**gbsR (HTH-type transcriptional repressor GbsR) in Bacillus subtilis**

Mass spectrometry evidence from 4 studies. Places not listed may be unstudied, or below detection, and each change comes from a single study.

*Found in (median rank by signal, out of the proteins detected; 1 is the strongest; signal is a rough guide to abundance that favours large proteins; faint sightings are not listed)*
  spores and germinating cells: no. 890 of 1500 (1 study)
  cultured cells: no. 1100 of 1900 (2 studies, 1100 to 1200)
  pellicle biofilm: no. 1700 of 2500 (1 study)